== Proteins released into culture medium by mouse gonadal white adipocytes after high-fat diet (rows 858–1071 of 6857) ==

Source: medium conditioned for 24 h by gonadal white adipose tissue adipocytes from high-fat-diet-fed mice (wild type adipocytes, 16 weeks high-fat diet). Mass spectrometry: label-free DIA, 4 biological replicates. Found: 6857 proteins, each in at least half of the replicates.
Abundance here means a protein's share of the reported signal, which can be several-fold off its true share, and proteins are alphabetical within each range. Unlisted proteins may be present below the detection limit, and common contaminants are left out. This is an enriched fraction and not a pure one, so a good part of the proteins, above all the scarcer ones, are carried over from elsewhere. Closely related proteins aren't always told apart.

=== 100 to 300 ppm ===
Abi1 Abl interactor 1
Acot2 Acyl-coenzyme A thioesterase 2, mitochondrial
Acy1 Aminoacylase-1
Adam10 Disintegrin and metalloproteinase domain-containing protein 10
Ahcy Adenosylhomocysteinase
Ak3 GTP:AMP phosphotransferase AK3, mitochondrial
Alad Delta-aminolevulinic acid dehydratase
Ankrd17 Ankyrin repeat domain-containing protein 17
Anxa11 Annexin A11
Anxa7 Annexin A7
Ap2s1 AP-2 complex subunit sigma
Arf4 ADP-ribosylation factor 4
Arhgap10 Rho GTPase-activating protein 10
Arl6ip5 PRA1 family protein 3
Arl8b ADP-ribosylation factor-like protein 8B
Atg7 Ubiquitin-like modifier-activating enzyme ATG7
Atp1a1 Sodium/potassium-transporting ATPase subunit alpha-1
Atp2b1 Plasma membrane calcium-transporting ATPase 1
Atp5f1e ATP synthase F(1) complex subunit epsilon, mitochondrial
Bach1 Transcription regulator protein BACH1
Bag3 BAG family molecular chaperone regulator 3
Bcam Basal cell adhesion molecule
Bphl Serine hydrolase BPHL
C4b Complement C4-B
Camk2d Calcium/calmodulin-dependent protein kinase type II subunit delta
Capn1 Calpain-1 catalytic subunit
Cast Calpastatin
Cct4 T-complex protein 1 subunit delta
Cd59a CD59A glycoprotein
Cdc37 Hsp90 co-chaperone Cdc37
Cdh13 Cadherin-13
Chchd3 MICOS complex subunit Mic19
Chmp4b Charged multivesicular body protein 4b
Cnpy2 Protein canopy homolog 2
Col18a1 Collagen alpha-1(XVIII) chain
Col1a1 Collagen alpha-1(I) chain
Copb1 Coatomer subunit beta
Copb2 Coatomer subunit beta'
Copg1 Coatomer subunit gamma-1
Cops3 COP9 signalosome complex subunit 3
Cpt2 Carnitine O-palmitoyltransferase 2, mitochondrial
Crk Adapter molecule crk
Csf1r Macrophage colony-stimulating factor 1 receptor
Cspg4 Chondroitin sulfate proteoglycan 4
Ctsh Pro-cathepsin H
Cyc1 Cytochrome c1, heme protein, mitochondrial
Dag1 Dystroglycan 1
Dctn2 Dynactin subunit 2
Ddx39b Spliceosome RNA helicase Ddx39b
Dhx9 ATP-dependent RNA helicase A
Dnaja2 DnaJ homolog subfamily A member 2
Dock8 Dedicator of cytokinesis protein 8
Dync1i2 Cytoplasmic dynein 1 intermediate chain 2
Eif2s1 Eukaryotic translation initiation factor 2 subunit 1
Eif3b Eukaryotic translation initiation factor 3 subunit B
Eif3d Eukaryotic translation initiation factor 3 subunit D
Eif4b Eukaryotic translation initiation factor 4B
Elavl1 ELAV-like protein 1
Entpd2 Ectonucleoside triphosphate diphosphohydrolase 2
Eprs1 Bifunctional glutamate/proline--tRNA ligase
Erp44 Endoplasmic reticulum resident protein 44
Etfdh Electron transfer flavoprotein-ubiquinone oxidoreductase, mitochondrial
Fbln5 Fibulin-5
Flnc Filamin-C
Fstl1 Follistatin-related protein 1
Fubp1 Far upstream element-binding protein 1
Gbf1 Golgi-specific brefeldin A-resistance guanine nucleotide exchange factor 1
Gnpda1 Glucosamine-6-phosphate deaminase 1
Gnpda2 Glucosamine-6-phosphate deaminase 2
Grm1 Metabotropic glutamate receptor 1
Grpel1 GrpE protein homolog 1, mitochondrial
Gtf3c4 General transcription factor 3C polypeptide 4
Hdgf Hepatoma-derived growth factor
Hexa Beta-hexosaminidase subunit alpha
Hk1 Hexokinase-1
Hnrnph2 Heterogeneous nuclear ribonucleoprotein H2
Hpcal1 Hippocalcin-like protein 1
Hsd17b10 3-hydroxyacyl-CoA dehydrogenase type-2
Hspa1l Heat shock 70 kDa protein 1-like
Htra2 Serine protease HTRA2, mitochondrial
Hyou1 Hypoxia up-regulated protein 1
Iah1 Isoamyl acetate-hydrolyzing esterase 1 homolog
Idh2 Isocitrate dehydrogenase [NADP], mitochondrial
Idh3b Isocitrate dehydrogenase [NAD] subunit, mitochondrial
Ifi204 Interferon-activable protein 204
Itgb2 Integrin beta-2
Ivd Isovaleryl-CoA dehydrogenase, mitochondrial
Kpna3 Importin subunit alpha-4
Krt19 Keratin, type I cytoskeletal 19
Lama5 Laminin subunit alpha-5
Ldhb L-lactate dehydrogenase B chain
Lipa Lysosomal acid lipase/cholesteryl ester hydrolase
Lpgat1 Acyl-CoA:lysophosphatidylglycerol acyltransferase 1
Lrpap1 Alpha-2-macroglobulin receptor-associated protein
Lrrc59 Leucine-rich repeat-containing protein 59
Lsm8 U6 snRNA-associated Sm-like protein LSm8
Maoa Amine oxidase [flavin-containing] A
Maob Amine oxidase [flavin-containing] B
Mapk1 Mitogen-activated protein kinase 1
Marf1 Meiosis regulator and mRNA stability factor 1
Matr3 Matrin-3
Mccc2 Methylcrotonoyl-CoA carboxylase beta chain, mitochondrial
Mcpt4 Mast cell protease 4
Mdp1 Magnesium-dependent phosphatase 1
Mgat2 Alpha-1,6-mannosyl-glycoprotein 2-beta-N-acetylglucosaminyltransferase
Mier2 MIER family member 2
Mmd Monocyte to macrophage differentiation factor
Mmp12 Macrophage metalloelastase
Mpc2 Mitochondrial pyruvate carrier 2
Nap1l1 Nucleosome assembly protein 1-like 1
Necap2 Adaptin ear-binding coat-associated protein 2
Niban1 Protein Niban 1
Nit2 Omega-amidase NIT2
Npr3 Atrial natriuretic peptide receptor 3
Nqo2 Ribosyldihydronicotinamide dehydrogenase [quinone]
Nucb1 Nucleobindin-1
Osbpl9 Oxysterol-binding protein-related protein 9
Pafah1b2 Platelet-activating factor acetylhydrolase IB subunit alpha2
Pak2 Serine/threonine-protein kinase PAK 2
Pcbd1 Pterin-4-alpha-carbinolamine dehydratase
Pde4b Phosphodiesterase
Pdhb Pyruvate dehydrogenase E1 component subunit beta, mitochondrial
Pecam1 Platelet endothelial cell adhesion molecule
Pgm2 Phosphopentomutase
Pgrmc2 Membrane-associated progesterone receptor component 2
Phb1 Prohibitin 1
Phb2 Prohibitin-2
Phgdh D-3-phosphoglycerate dehydrogenase
Picalm Phosphatidylinositol-binding clathrin assembly protein
Pnpo Pyridoxine-5'-phosphate oxidase
Ppa1 Inorganic pyrophosphatase
Ppp1ca Serine/threonine-protein phosphatase PP1-alpha catalytic subunit
Ppp2ca Serine/threonine-protein phosphatase 2A catalytic subunit alpha isoform
Ppp3ca Protein phosphatase 3 catalytic subunit alpha
Prkar2b cAMP-dependent protein kinase type II-beta regulatory subunit
Prpf19 Pre-mRNA-processing factor 19
Psmb10 Proteasome subunit beta type-10
Psmc3 26S proteasome regulatory subunit 6A
Psmc4 26S proteasome regulatory subunit 6B
Psmc6 26S proteasome regulatory subunit 10B
Psmd6 26S proteasome non-ATPase regulatory subunit 6
Psmd8 26S proteasome non-ATPase regulatory subunit 8
Ptpn6 Tyrosine-protein phosphatase non-receptor type 6
Pvr Poliovirus receptor
Qdpr Dihydropteridine reductase
Qki KH domain-containing RNA-binding protein QKI
Rab4a Ras-related protein Rab-4A
Rab5c Ras-related protein Rab-5C
Rab7a Ras-related protein Rab-7a
Rad23a UV excision repair protein RAD23 homolog A
Rap1a Ras-related protein Rap-1A
Rbbp4 Histone-binding protein RBBP4
Rbbp7 Histone-binding protein RBBP7
Rela Transcription factor p65
Retn Resistin
Rida 2-iminobutanoate/2-iminopropanoate deaminase
Rpl18a Large ribosomal subunit protein eL20
Rpl19 Large ribosomal subunit protein eL19
Rpl35 Large ribosomal subunit protein uL29
Rpl35a Large ribosomal subunit protein eL33
Rpl36 Large ribosomal subunit protein eL36
Rps17 Small ribosomal subunit protein eS17
Rps21 Small ribosomal subunit protein eS21
Rps5 Small ribosomal subunit protein uS7
Rras Ras-related protein R-Ras
Ryr2 Ryanodine receptor 2
Sacm1l Phosphatidylinositol-3-phosphatase SAC1
Scd1 Acyl-CoA desaturase 1
Sdha Succinate dehydrogenase [ubiquinone] flavoprotein subunit, mitochondrial
Sdhb Succinate dehydrogenase [ubiquinone] iron-sulfur subunit, mitochondrial
Sec24c SEC24 homolog C, COPII coat complex component
Septin11 Septin-11
Sf3b2 Splicing factor 3B subunit 2
Slc25a20 Mitochondrial carnitine/acylcarnitine carrier protein
Snd1 Staphylococcal nuclease domain-containing protein 1
Snx2 Sorting nexin-2
Sod3 Extracellular superoxide dismutase [Cu-Zn]
Sord Sorbitol dehydrogenase
Sri Sorcin
Srsf2 Serine/arginine-rich splicing factor 2
Stmn1 Stathmin
Stom Stomatin
Sucla2 Succinate--CoA ligase [ADP-forming] subunit beta, mitochondrial
Sugt1 Protein SGT1 homolog
Tbcb Tubulin-folding cofactor B
Tbl1xr1 F-box-like/WD repeat-containing protein TBL1XR1
Tgfbi Transforming growth factor-beta-induced protein ig-h3
Timm8a1 Mitochondrial import inner membrane translocase subunit Tim8 A
Timp2 Metalloproteinase inhibitor 2
Tmed2 Transmembrane emp24 domain-containing protein 2
Tmed4 Transmembrane emp24 domain-containing protein 4
Tmed5 Transmembrane emp24 domain-containing protein 5
Tnpo1 Transportin-1
Tom1 Target of Myb1 membrane trafficking protein
Trappc3 Trafficking protein particle complex subunit 3
Trcg1 Taste receptor cell protein 1
Ufc1 Ubiquitin-fold modifier-conjugating enzyme 1
Ugp2 UTP--glucose-1-phosphate uridylyltransferase
Ugt1a7 UDP-glucuronosyltransferase 1A7
Uqcr10 Cytochrome b-c1 complex subunit 9
Uqcrb Cytochrome b-c1 complex subunit 7
Uqcrc2 Cytochrome b-c1 complex subunit 2, mitochondrial
Uqcrh Cytochrome b-c1 complex subunit 6, mitochondrial
Uqcrq Cytochrome b-c1 complex subunit 8
Uros Uroporphyrinogen-III synthase
Uso1 General vesicular transport factor p115
Vapb Vesicle-associated membrane protein-associated protein B
Vps29 Vacuolar protein sorting-associated protein 29
Wbp2 WW domain-binding protein 2
Wdr11 WD repeat-containing protein 11
Xirp2 Xin actin-binding repeat-containing protein 2
Xylt1 Xylosyltransferase 1
Ykt6 Synaptobrevin homolog YKT6
Zyx Zyxin